Proteome of mock-infected human monocyte-derived mature dendritic cells at 8 hours [1-270 of 3791]

Monocytes were isolated from human blood, differentiated into dendritic cells with GM-CSF and IL-4, and matured with a cocktail of IL-1β, IL-6, TNF-α and prostaglandin E2. These mature dendritic cells were mock-infected as a control for herpes simplex virus infection and harvested 8 hours later for whole-cell label-free proteomics.

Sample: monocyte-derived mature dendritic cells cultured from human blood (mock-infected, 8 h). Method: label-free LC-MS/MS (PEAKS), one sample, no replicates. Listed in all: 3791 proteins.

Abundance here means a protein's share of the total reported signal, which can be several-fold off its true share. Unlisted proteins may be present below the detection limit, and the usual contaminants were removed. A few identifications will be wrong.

| Symbol | Accession | Name | Amount (ppm) |
| --- | --- | --- | --- |
| TXN | P10599 | Thioredoxin | 46000 |
| EEF1A1 | P68104 | Elongation factor 1-alpha 1 | 16000 |
| PFN1 | P07737 | Profilin-1 | 15000 |
| ENO1 | P06733 | Alpha-enolase | 14000 |
| GAPDH | P04406 | Glyceraldehyde-3-phosphate dehydrogenase | 14000 |
| TGM2 | P21980 | Protein-glutamine gamma-glutamyltransferase 2 | 12000 |
| LCP1 | P13796 | Plastin-2 | 12000 |
| S100A9 | P06702 | Protein S100-A9 | 11000 |
| S100A8 | P05109 | Protein S100-A8 | 11000 |
| FSCN1 | Q16658 | Fascin | 10000 |
| FABP5 | Q01469 | Fatty acid-binding protein 5 | 10000 |
| CSTB | P04080 | Cystatin-B | 10000 |
| CFL1 | P23528 | Cofilin-1 | 8700 |
| CS | B4DJV2 | Citrate synthase | 8100 |
| LGALS1 | P09382 | Galectin-1 | 8000 |
| PPIA | P62937 | Peptidyl-prolyl cis-trans isomerase A | 7500 |
| FABP4 | P15090 | Fatty acid-binding protein, adipocyte | 6800 |
| PKM | P14618 | Pyruvate kinase PKM | 6200 |
| ALDOA | P04075 | Fructose-bisphosphate aldolase A | 6100 |
| PGD | P52209 | 6-phosphogluconate dehydrogenase, decarboxylating | 5700 |
| TUBB | P07437 | Tubulin beta chain | 5500 |
| G6PD | P11413 | Glucose-6-phosphate 1-dehydrogenase | 5000 |
| HSPA8 | P11142 | Heat shock cognate 71 kDa protein | 4800 |
| CAP1 | Q01518 | Adenylyl cyclase-associated protein 1 | 4800 |
| CALR | P27797 | Calreticulin | 4400 |
| RPS27A | P62979 | Ubiquitin-ribosomal protein eS31 fusion protein | 4400 |
| GSTP1 | P09211 | Glutathione S-transferase P | 4400 |
| HSP90AB1 | P08238 | Heat shock protein HSP 90-beta | 4200 |
| FBP1 | P09467 | Fructose-1,6-bisphosphatase 1 | 4000 |
| ANXA2 | P07355 | Annexin A2 | 4000 |
| TKT | P29401 | Transketolase | 4000 |
| ALOX15 | P16050 | Polyunsaturated fatty acid lipoxygenase ALOX15 | 3900 |
| AHNAK | Q09666 | Neuroblast differentiation-associated protein AHNAK | 3900 |
| PGK1 | P00558 | Phosphoglycerate kinase 1 | 3900 |
| ANXA5 | P08758 | Annexin A5 | 3900 |
| SH3BGRL3 | Q9H299 | SH3 domain-binding glutamic acid-rich-like protein 3 | 3800 |
| LGALS3 | P17931 | Galectin-3 | 3800 |
| HSP90AA1 | P07900 | Heat shock protein HSP 90-alpha | 3700 |
| YWHAZ | P63104 | 14-3-3 protein zeta/delta | 3700 |
| COTL1 | Q14019 | Coactosin-like protein | 3500 |
| ATP5F1A | P25705 | ATP synthase F(1) complex subunit alpha, mitochondrial | 3400 |
| ATP5F1B | P06576 | ATP synthase F(1) complex subunit beta, mitochondrial | 3400 |
| CALM2 | H0Y7A7 | Calmodulin | 3300 |
| MYH9 | P35579 | Myosin-9 | 3200 |
| PRDX1 | Q06830 | Peroxiredoxin-1 | 3200 |
| FBP2 | O00757 | Fructose-1,6-bisphosphatase isozyme 2 | 3100 |
| ANXA1 | P04083 | Annexin A1 | 3100 |
| HSPA1B | P0DMV9 | Heat shock 70 kDa protein 1B | 3100 |
| HSPA5 | P11021 | Endoplasmic reticulum chaperone BiP | 3000 |
| HSP90B1 | P14625 | Endoplasmin | 3000 |
| PGAM1 | P18669 | Phosphoglycerate mutase 1 | 3000 |
| TPI1 | P60174 | Triosephosphate isomerase | 2900 |
| HNRNPA2B1 | P22626 | Heterogeneous nuclear ribonucleoproteins A2/B1 | 2900 |
| WDR1 | O75083 | WD repeat-containing protein 1 | 2900 |
| WARS1 | P23381 | Tryptophan--tRNA ligase, cytoplasmic | 2900 |
| TAGLN2 | P37802 | Transgelin-2 | 2900 |
| TALDO1 | P37837 | Transaldolase | 2800 |
| H2BC13 | Q99880 | Histone H2B type 1-L | 2800 |
| ACTR3 | P61158 | Actin-related protein 3 | 2800 |
| PSAP | P07602 | Prosaposin | 2700 |
| YWHAQ | P27348 | 14-3-3 protein theta | 2700 |
| PCBP1 | Q15365 | Poly(rC)-binding protein 1 | 2600 |
| DKFZp686J1372 | Q5HYB6 | Epididymis luminal protein 189 | 2500 |
| ARHGDIB | P52566 | Rho GDP-dissociation inhibitor 2 | 2500 |
| P4HB | P07237 | Protein disulfide-isomerase | 2400 |
| LDHA | P00338 | L-lactate dehydrogenase A chain | 2400 |
| FKBP1A | P62942 | Peptidyl-prolyl cis-trans isomerase FKBP1A | 2300 |
| DPYSL2 | Q16555 | Dihydropyrimidinase-related protein 2 | 2300 |
| HNRNPA1 | P09651 | Heterogeneous nuclear ribonucleoprotein A1 | 2300 |
| S100A4 | P26447 | Protein S100-A4 | 2200 |
| PDIA3 | P30101 | Protein disulfide-isomerase A3 | 2200 |
| TPM4 | P67936 | Tropomyosin alpha-4 chain | 2100 |
| EEF2 | P13639 | Elongation factor 2 | 2100 |
| S100A10 | P60903 | Protein S100-A10 | 2100 |
| CLIC1 | O00299 | Chloride intracellular channel protein 1 | 2100 |
| GNAI2 | P04899 | Guanine nucleotide-binding protein G(i) subunit alpha-2 | 2100 |
| RPLP2 | P05387 | Large ribosomal subunit protein P2 | 2000 |
| HLA-DRA | P01903 | HLA class II histocompatibility antigen, DR alpha chain | 2000 |
| DHX57 | Q6P158 | Putative ATP-dependent RNA helicase DHX57 | 2000 |
| ANXA6 | P08133 | Annexin A6 | 2000 |
| PDIA6 | Q15084 | Protein disulfide-isomerase A6 | 2000 |
| YWHAE | P62258 | 14-3-3 protein epsilon | 2000 |
| ZYX | Q15942 | Zyxin | 2000 |
| MSN | P26038 | Moesin | 2000 |
| MYL6 | G8JLA2 | Myosin light polypeptide 6 | 1900 |
| B2M | P61769 | Beta-2-microglobulin | 1900 |
| ARPC4 | P59998 | Actin-related protein 2/3 complex subunit 4 | 1900 |
| SOD2 | A0A0C4DFU2 | Superoxide dismutase | 1800 |
| GDI2 | P50395 | Rab GDP dissociation inhibitor beta | 1800 |
| MARCKS | P29966 | Myristoylated alanine-rich C-kinase substrate | 1800 |
| ACTR2 | P61160 | Actin-related protein 2 | 1700 |
| MYL12A | P19105 | Myosin regulatory light chain 12A | 1700 |
| TYMP | P19971 | Thymidine phosphorylase | 1700 |
| CANX | P27824 | Calnexin | 1700 |
| CD44 | P16070 | CD44 antigen | 1700 |
| GPI | A0A0A0MTS2 | Glucose-6-phosphate isomerase | 1700 |
| CKB | P12277 | Creatine kinase B-type | 1700 |
| HSPD1 | P10809 | 60 kDa heat shock protein, mitochondrial | 1700 |
| PSME1 | Q06323 | Proteasome activator complex subunit 1 | 1600 |
| DBI | A0A0A0MTI5 | Acyl-CoA-binding protein | 1600 |
| HNRNPU | Q00839 | Heterogeneous nuclear ribonucleoprotein U | 1600 |
| PPIB | P23284 | Peptidyl-prolyl cis-trans isomerase B | 1600 |
| ARPC5 | O15511 | Actin-related protein 2/3 complex subunit 5 | 1600 |
| RNH1 | P13489 | Ribonuclease inhibitor | 1600 |
| SLC25A3 | F8VVM2 | Phosphate carrier protein mitochondrial | 1600 |
| IDH1 | O75874 | Isocitrate dehydrogenase [NADP] cytoplasmic | 1500 |
| TRAF1 | Q13077 | TNF receptor-associated factor 1 | 1500 |
| PSME2 | Q9UL46 | Proteasome activator complex subunit 2 | 1500 |
| LSP1 | P33241 | Lymphocyte-specific protein 1 | 1500 |
| GSTO1 | P78417 | Glutathione S-transferase omega-1 | 1500 |
| RCN1 | Q15293 | Reticulocalbin-1 | 1500 |
| CAT | P04040 | Catalase | 1500 |
| HNRNPA3 | P51991 | Heterogeneous nuclear ribonucleoprotein A3 | 1500 |
| RPSA | C9J9K3 | 40S ribosomal protein SA | 1500 |
| RAN | J3KQE5 | GTP-binding nuclear protein Ran | 1400 |
| EIF5A | P63241 | Eukaryotic translation initiation factor 5A-1 | 1400 |
| BLVRB | P30043 | Flavin reductase (NADPH) | 1400 |
| BASP1 | P80723 | Brain acid soluble protein 1 | 1400 |
| HNRNPC | B4DY08 | Heterogeneous nuclear ribonucleoproteins C1/C2 | 1400 |
| HADHA | P40939 | Trifunctional enzyme subunit alpha, mitochondrial | 1400 |
| VIM | P08670 | Vimentin | 1300 |
| HNRNPD | Q14103 | Heterogeneous nuclear ribonucleoprotein D0 | 1300 |
| IDO1 | P14902 | Indoleamine 2,3-dioxygenase 1 | 1300 |
| CUL4B | Q13620 | Cullin-4B | 1300 |
| CRIP1 | P50238 | Cysteine-rich protein 1 | 1300 |
| ARPC2 | O15144 | Actin-related protein 2/3 complex subunit 2 | 1300 |
| PTGES3 | Q15185 | Prostaglandin E synthase 3 | 1300 |
| SET | Q01105 | Protein SET | 1200 |
| ATP6V1A | P38606 | V-type proton ATPase catalytic subunit A | 1200 |
| ARHGDIA | P52565 | Rho GDP-dissociation inhibitor 1 | 1200 |
| ALDH2 | P05091 | Aldehyde dehydrogenase, mitochondrial | 1200 |
| PRDX6 | P30041 | Peroxiredoxin-6 | 1200 |
| PARK7 | Q99497 | Parkinson disease protein 7 | 1200 |
| VCP | P55072 | Transitional endoplasmic reticulum ATPase | 1200 |
| ARPC1B | O15143 | Actin-related protein 2/3 complex subunit 1B | 1200 |
| H4C1 | P62805 | Histone H4 | 1200 |
| CAPZA1 | P52907 | F-actin-capping protein subunit alpha-1 | 1100 |
| SUB1 | P53999 | Activated RNA polymerase II transcriptional coactivator p15 | 1100 |
| VAT1 | Q99536 | Synaptic vesicle membrane protein VAT-1 homolog | 1100 |
| PRDX3 | P30048 | Thioredoxin-dependent peroxide reductase, mitochondrial | 1100 |
| ALDOC | P09972 | Fructose-bisphosphate aldolase C | 1100 |
| UBA1 | P22314 | Ubiquitin-like modifier-activating enzyme 1 | 1100 |
| MDH2 | P40926 | Malate dehydrogenase, mitochondrial | 1100 |
| PEBP1 | P30086 | Phosphatidylethanolamine-binding protein 1 | 1100 |
| CLTC | A0A087WVQ6 | Clathrin heavy chain | 1100 |
| YWHAB | P31946 | 14-3-3 protein beta/alpha | 1100 |
| HSPA9 | P38646 | Stress-70 protein, mitochondrial | 1100 |
| SERPINB1 | P30740 | Leukocyte elastase inhibitor | 1100 |
| TLN1 | Q9Y490 | Talin-1 | 1100 |
| MRC1 | P22897 | Macrophage mannose receptor 1 | 1000 |
| LASP1 | Q14847 | LIM and SH3 domain protein 1 | 1000 |
| CORO1A | P31146 | Coronin-1A | 1000 |
| F13A1 | P00488 | Coagulation factor XIII A chain | 1000 |
| HLA-A | P04439 | HLA class I histocompatibility antigen, A alpha chain | 1000 |
| YWHAG | P61981 | 14-3-3 protein gamma | 1000 |
| SQOR | Q9Y6N5 | Sulfide:quinone oxidoreductase, mitochondrial | 1000 |
| RPS3 | P23396 | Small ribosomal subunit protein uS3 | 1000 |
| ANXA11 | P50995 | Annexin A11 | 1000 |
| ATP2A3 | Q93084 | Sarcoplasmic/endoplasmic reticulum calcium ATPase 3 | 990 |
| SAMHD1 | Q9Y3Z3 | Deoxynucleoside triphosphate triphosphohydrolase SAMHD1 | 990 |
| RAB11B | Q15907 | Ras-related protein Rab-11B | 980 |
| CYRIB | Q9NUQ9 | CYFIP-related Rac1 interactor B | 980 |
| FASN | P49327 | Fatty acid synthase | 980 |
| HSPB1 | P04792 | Heat shock protein beta-1 | 980 |
| CAPZB | B1AK88 | Capping protein (Actin filament) muscle Z-line beta isoform CRA_d | 970 |
| LTA4H | P09960 | Leukotriene A-4 hydrolase | 970 |
| PSMA5 | P28066 | Proteasome subunit alpha type-5 | 960 |
| AP3B1 | O00203 | AP-3 complex subunit beta-1 | 960 |
| HMGB1 | P09429 | High mobility group protein B1 | 950 |
| RAC2 | P15153 | Ras-related C3 botulinum toxin substrate 2 | 950 |
| SLC25A5 | P05141 | ADP/ATP translocase 2 | 940 |
| PDIA4 | P13667 | Protein disulfide-isomerase A4 | 920 |
| PLIN3 | O60664 | Perilipin-3 | 920 |
| GLIPR2 | Q9H4G4 | Golgi-associated plant pathogenesis-related protein 1 | 920 |
| RAB7A | P51149 | Ras-related protein Rab-7a | 910 |
| CTSS | P25774 | Cathepsin S | 910 |
| ACAT2 | Q9BWD1 | Acetyl-CoA acetyltransferase, cytosolic | 890 |
| NPM1 | P06748 | Nucleophosmin | 890 |
| HNRNPAB | D6R9P3 | Heterogeneous nuclear ribonucleoprotein A/B | 890 |
| CAPG | P40121 | Macrophage-capping protein | 890 |
| CDC42 | P60953 | Cell division control protein 42 homolog | 880 |
| S100A11 | P31949 | Protein S100-A11 | 880 |
| FERMT3 | Q86UX7 | Fermitin family homolog 3 | 880 |
| LAP3 | P28838 | Cytosol aminopeptidase | 880 |
| EEF1G | P26641 | Elongation factor 1-gamma | 880 |
| LDHB | P07195 | L-lactate dehydrogenase B chain | 880 |
| ERP29 | P30040 | Endoplasmic reticulum resident protein 29 | 880 |
| ANPEP | P15144 | Aminopeptidase N | 870 |
| NAA15 | Q9BXJ9 | N-alpha-acetyltransferase 15, NatA auxiliary subunit | 870 |
| PLEK | P08567 | Pleckstrin | 870 |
| TUBB4B | P68371 | Tubulin beta-4B chain | 870 |
| RPL3 | P39023 | Large ribosomal subunit protein uL3 | 860 |
| TUBB6 | Q9BUF5 | Tubulin beta-6 chain | 860 |
| CD274 | Q9NZQ7 | Programmed cell death 1 ligand 1 | 860 |
| TFRC | P02786 | Transferrin receptor protein 1 | 860 |
| RHOG | P84095 | Rho-related GTP-binding protein RhoG | 850 |
| LY75 | O60449 | Lymphocyte antigen 75 | 850 |
| MVP | Q14764 | Major vault protein | 850 |
| RPN1 | P04843 | Dolichyl-diphosphooligosaccharide--protein glycosyltransferase subunit 1 | 850 |
| PDXK | O00764 | Pyridoxal kinase | 830 |
| ACADVL | P49748 | Very long-chain specific acyl-CoA dehydrogenase, mitochondrial | 830 |
| HLA-DPA1 | P20036 | HLA class II histocompatibility antigen, DP alpha 1 chain | 830 |
| IFI30 | P13284 | Gamma-interferon-inducible lysosomal thiol reductase | 820 |
| OSTF1 | Q92882 | Osteoclast-stimulating factor 1 | 820 |
| PRKCSH | K7ELL7 | Glucosidase 2 subunit beta | 820 |
| PPP1CA | P62136 | Serine/threonine-protein phosphatase PP1-alpha catalytic subunit | 820 |
| EIF4A1 | P60842 | Eukaryotic initiation factor 4A-I | 820 |
| GNB2 | P62879 | Guanine nucleotide-binding protein G(I)/G(S)/G(T) subunit beta-2 | 810 |
| ANP32A | H0YN26 | Acidic leucine-rich nuclear phosphoprotein 32 family member A | 810 |
| CORO1C | Q9ULV4 | Coronin-1C | 800 |
| UGP2 | A0A087WYS1 | UTP--glucose-1-phosphate uridylyltransferase | 800 |
| HADHB | P55084 | Trifunctional enzyme subunit beta, mitochondrial | 790 |
| TXNRD1 | A0A087WSY9 | Thioredoxin reductase 1 cytoplasmic | 790 |
| GLUD1 | P00367 | Glutamate dehydrogenase 1, mitochondrial | 780 |
| DBNL | Q9UJU6 | Drebrin-like protein | 780 |
| EEF1B2 | P24534 | Elongation factor 1-beta | 780 |
| HMGCS1 | Q01581 | Hydroxymethylglutaryl-CoA synthase, cytoplasmic | 780 |
| ST13 | P50502 | Hsc70-interacting protein | 780 |
| STIP1 | P31948 | Stress-induced-phosphoprotein 1 | 780 |
| ICAM1 | P05362 | Intercellular adhesion molecule 1 | 770 |
| COMT | P21964 | Catechol O-methyltransferase | 770 |
| CYB5R3 | P00387 | NADH-cytochrome b5 reductase 3 | 770 |
| TWF2 | Q6IBS0 | Twinfilin-2 | 760 |
| COX5B | P10606 | Cytochrome c oxidase subunit 5B, mitochondrial | 760 |
| ARL6IP5 | O75915 | PRA1 family protein 3 | 760 |
| RPL10A | P62906 | Large ribosomal subunit protein uL1 | 760 |
| NIBAN1 | Q9BZQ8 | Protein Niban 1 | 750 |
| RPS8 | P62241 | Small ribosomal subunit protein eS8 | 750 |
| CNDP2 | Q96KP4 | Cytosolic non-specific dipeptidase | 750 |
| CAPN1 | P07384 | Calpain-1 catalytic subunit | 750 |
| ATP6V1E1 | P36543 | V-type proton ATPase subunit E 1 | 740 |
| PSMA6 | P60900 | Proteasome subunit alpha type-6 | 740 |
| ACLY | P53396 | ATP-citrate synthase | 730 |
| RPL23A | P62750 | Large ribosomal subunit protein uL23 | 730 |
| FDPS | P14324 | Farnesyl pyrophosphate synthase | 730 |
| GSR | P00390 | Glutathione reductase, mitochondrial | 720 |
| DLD | P09622 | Dihydrolipoyl dehydrogenase, mitochondrial | 720 |
| GANAB | F5H6X6 | Neutral alpha-glucosidase AB | 720 |
| WAS | P42768 | Actin nucleation-promoting factor WAS | 710 |
| ATP6V1B2 | P21281 | V-type proton ATPase subunit B, brain isoform | 710 |
| ATP5PO | P48047 | ATP synthase peripheral stalk subunit OSCP, mitochondrial | 710 |
| SND1 | Q7KZF4 | Staphylococcal nuclease domain-containing protein 1 | 710 |
| HNRNPM | P52272 | Heterogeneous nuclear ribonucleoprotein M | 700 |
| KPNB1 | J3KTM9 | Importin subunit beta-1 | 690 |
| BLVRA | P53004 | Biliverdin reductase A | 690 |
| CNN2 | B4DDF4 | Calponin | 680 |
| LACTB | P83111 | Serine beta-lactamase-like protein LACTB, mitochondrial | 670 |
| RAC1 | P63000 | Ras-related C3 botulinum toxin substrate 1 | 670 |
| RNPEP | Q9H4A4 | Aminopeptidase B | 670 |
| CDC37 | Q16543 | Hsp90 co-chaperone Cdc37 | 670 |
| RPL18 | G3V203 | 60S ribosomal protein L18 | 670 |
| TUBA1C | Q9BQE3 | Tubulin alpha-1C chain | 660 |
| SQSTM1 | Q13501 | Sequestosome-1 | 660 |
| MACROH2A1 | O75367 | Core histone macro-H2A.1 | 660 |
| MNDA | P41218 | Myeloid cell nuclear differentiation antigen | 660 |
| PSMB1 | P20618 | Proteasome subunit beta type-1 | 660 |
| ACO2 | Q99798 | Aconitate hydratase, mitochondrial | 660 |
| M6PR | P20645 | Cation-dependent mannose-6-phosphate receptor | 650 |
| NAMPT | P43490 | Nicotinamide phosphoribosyltransferase | 640 |
| ASAH1 | E7EMM4 | Acid ceramidase | 640 |
| CCT2 | P78371 | T-complex protein 1 subunit beta | 640 |
| PPP2R1A | P30153 | Serine/threonine-protein phosphatase 2A 65 kDa regulatory subunit A alpha isoform | 630 |
| NACA | E9PAV3 | Nascent polypeptide-associated complex subunit alpha, muscle-specific form | 630 |
| GSTK1 | Q9Y2Q3 | Glutathione S-transferase kappa 1 | 630 |
| IL4I1 | Q96RQ9 | L-amino-acid oxidase | 630 |
| MTPN | P58546 | Myotrophin | 620 |
| LAMP3 | Q9UQV4 | Lysosome-associated membrane glycoprotein 3 | 620 |
| CA2 | P00918 | Carbonic anhydrase 2 | 620 |
| VCL | Q5JQ13 | Vinculin | 610 |
| BCAP31 | P51572 | B-cell receptor-associated protein 31 | 610 |

Glycolytic enzymes, actin-binding proteins such as profilin, cofilin, fascin and plastin-2, and the calprotectin subunits S100A8 and S100A9 sit near the top. Fascin is a recognised marker of mature dendritic cells, and FABP4, ALOX15 and transglutaminase 2 reflect the IL-4-driven differentiation these cells undergo in culture.